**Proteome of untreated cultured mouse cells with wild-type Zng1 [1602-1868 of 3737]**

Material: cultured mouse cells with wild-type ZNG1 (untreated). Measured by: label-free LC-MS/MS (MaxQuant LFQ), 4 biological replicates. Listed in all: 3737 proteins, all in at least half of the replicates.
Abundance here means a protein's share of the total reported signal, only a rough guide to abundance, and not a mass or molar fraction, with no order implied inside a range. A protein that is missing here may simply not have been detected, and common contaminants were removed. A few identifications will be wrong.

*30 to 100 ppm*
Gene	Accession
Aarsd1	Q3THG9
Acin1	Q9JIX8
Acot13	Q9CQR4
Acsl1	P41216
Adprh	P54923
Agfg1	Q8K2K6
Akr1b8	P45377
Ankrd17	Q99NH0
Ap1g1	P22892
Ap2a1	P17426
Apeh	Q8R146
Apmap	Q9D7N9
Apobec3	Q99J72
Arg2	O08691
Asah1	Q9WV54
Asf1a	Q9CQE6
Atl3	Q91YH5
Atp2b1	G5E829
Atp5f1e	P56382
Atp6ap1	Q9R1Q9
Babam2	Q8K3W0
Baz1a	O88379
Baz1b	Q9Z277
Bcap31	Q61335
Bcas2	Q9D287
Bin1	O08539
Birc6	O88738
Bri3bp	Q8BXV2
Bysl	O54825
Cab39	Q06138
Casp8	O89110
Cavin1	O54724
Cbx5	Q61686
Cdc27	A2A6Q5
Cers5	Q9D6K9
Chchd3	Q9CRB9
Chchd4	Q8VEA4
Chmp2b	Q8BJF9
Chtop	Q9CY57
Cisd3	B1AR13
Clasp1	Q80TV8
Cnot1	Q6ZQ08
Colgalt1	Q8K297
Commd3	Q63829
Coro1c	Q9WUM4
Cox15	Q8BJ03
Cox5b	P19536
Cpox	P36552
Cpsf3	Q9QXK7
Cryz	P47199
Csnk1a1	Q8BK63
Cstf2	Q8BIQ5
Ctc1	Q5SUQ9
Ctcf	Q61164
Ctnnbl1	Q9CWL8
Ctr9	Q62018
Cul1	Q9WTX6
Cul2	Q9D4H8
Cul3	Q9JLV5
Cyb5r1	Q9DB73
Cyfip1	Q7TMB8
Dbt	P53395
Ddi2	A2ADY9
Ddx20	Q9JJY4
Ddx27	Q921N6
Derl2	Q8BNI4
Dhrs13	Q5SS80
Dhx36	Q8VHK9
Dnajb1	Q9QYJ3
Dnajc11	Q5U458
Dnajc2	P54103
Dnajc5	P60904
Dohh	Q99LN9
Dync1li2	Q6PDL0
Echdc2	Q3TLP5
Eif2b1	Q99LC8
Emc7	Q9EP72
Enoph1	Q8BGB7
Epb41l2	O70318
Ergic1	Q9DC16
Esyt2	Q3TZZ7
Exosc8	Q9D753
F11r	O88792
Fam107b	Q3TGF2
Fhl2	O70433
Fkbp11	Q9D1M7
Gcsh	Q91WK5
Gga1	Q8R0H9
Gk	Q64516
Gnas	P63094
Gpd1	P13707
Gprc5a	Q8BHL4
Gtpbp1	O08582
Hdac2	P70288
Hectd1	Q69ZR2
Hgh1	Q8C3I8
Hgs	Q99LI8
Hic2	Q9JLZ6
Hmga2	P52927
Hnrnpul1	Q8VDM6
Hsd17b7	O88736
Hspa13	Q8BM72
Hspa4l	P48722
Ifit3	Q64345
Ilf3	Q9Z1X4
Iqgap3	F8VQ29
Ivd	Q9JHI5
Kgd4	Q9CQX8
Klc1	O88447
Lactb2	Q99KR3
Lamtor1	Q9CQ22
Lamtor3	O88653
Lims1	Q99JW4
Lmo7	E9PYF4
Lsm12	Q9D0R8
Lsm6	P62313
Lsm7	Q9CQQ8
Luc7l2	Q7TNC4
Mad2l1	Q9Z1B5
Map1lc3b	Q9CQV6
Map2k1	P31938
Map2k3	O09110
Marf1	Q8BJ34
Mcu	Q3UMR5
Mfge8	P21956
Mpdu1	Q9R0Q9
Mrpl12	Q9DB15
Mrpl46	Q9EQI8
Mrps22	Q9CXW2
Mrps30	Q9D0G0
Mrps5	Q99N87
Msh2	P43247
Myo18a	Q9JMH9
Myo5a	Q99104
Nae1	Q8VBW6
Ncaph	Q8C156
Ncstn	P57716
Ndufa11	Q9D8B4
Ndufs5	Q99LY9
Ndufs6	P52503
Nedd4l	Q8CFI0
Nfu1	Q9QZ23
Nif3l1	Q9EQ80
Nmral1	Q8K2T1
Noc2l	J3QK52
Noc3l	Q8VI84
Nop53	Q8BK35
Nop9	Q8BMC4
Nrbp1	Q99J45
Nt5c3b	Q3UFY7
Ntmt1	Q8R2U4
Nubp2	Q9R061
Nudcd1	Q6PIP5
Nup214	Q80U93
Nup85	Q8R480
Oasl1	Q8VI94
Osbp	Q3B7Z2
Osbpl3	Q9DBS9
P4ha2	Q60716
Palm3	A2TJV2
Papss1	Q60967
Pctp	P53808
Pdxdc1	Q99K01
Pea15	Q62048
Pelo	Q80X73
Pepd	Q11136
Pfdn6	Q03958
Pfkp	Q9WUA3
Pgm3	Q9CYR6
Pgrmc1	O55022
Pgs1	Q8BHF7
Phax	Q9JJT9
Plcd3	Q8K2J0
Plcg1	Q62077
Plpbp	Q9Z2Y8
Pmpcb	Q9CXT8
Podxl	Q9R0M4
Poldip2	Q91VA6
Poldip3	Q8BG81
Pole	Q9WVF7
Pole3	Q9JKP7
Polr2c	P97760
Polr2h	Q923G2
Ppih	Q9D868
Ppp2r5d	Q91V89
Prim1	P20664
Prkab1	Q9R078
Prpf3	Q922U1
Prps1	Q9D7G0
Psmg1	Q9JK23
Psmg3	Q9CZH3
Ptpa	P58389
Ptpn11	P35235
Pum1	Q80U78
Rab5a	Q9CQD1
Rab8a	P55258
Rad50	P70388
Rbpms	Q9WVB0
Reep5	G3X8R0
Rheb	Q921J2
Rhpn2	Q8BWR8
Rnf126	Q91YL2
Rnf2	Q9CQJ4
Rpap3	Q9D706
Rps6ka3	P18654
Rrp1	P56183
Rrp12	Q6P5B0
Rwdd1	Q9CQK7
Sart1	Q9Z315
Sart3	Q9JLI8
Sbds	P70122
Sdcbp	O08992
Sec11a	Q9R0P6
Sec23ip	Q6NZC7
Sec24a	Q3U2P1
Serpinb6b	O08804
Sgpl1	Q8R0X7
Slc1a5	P51912
Slk	O54988
Slx9	P58468
Smn1	P97801
Smndc1	Q8BGT7
Snap23	O09044
Snap47	Q8R570
Spag7	Q7TNE3
Spcs1	Q9D958
Specc1	Q5SXY1
Spint2	Q9WU03
Spryd4	Q91WK1
Sptlc2	P97363
Stard5	Q9EPQ7
Strn3	Q9ERG2
Stx12	Q9ER00
Sympk	Q80X82
Taco1	Q8K0Z7
Taf15	Q8BQ46
Tex10	Q3URQ0
Thoc3	Q8VE80
Tk1	P04184
Tmem214	Q8BM55
Tnpo2	Q99LG2
Tnpo3	Q6P2B1
Tom1	O88746
Tomm20	Q9DCC8
Tor1aip1	Q921T2
Tra2a	Q6PFR5
Trim16	Q99PP9
Trip12	G5E870
Trmt112	Q9DCG9
Tsg101	Q61187
Tubg1/Tubg2	P83887
Txndc12	Q9CQU0
U2surp	Q6NV83
Uap1	Q91YN5
Ubfd1	Q78JW9
Ubr4	A2AN08
Uck2	Q99PM9
Ugt1a7	Q6ZQM8
Uqcrq	Q9CQ69
Vac14	Q80WQ2
Vamp8	O70404
Vps26a	P40336
Vps28	Q9D1C8
Wbp11	Q923D5
Wdr18	Q4VBE8
Ythdf2	Q91YT7
Zc3h14	Q8BJ05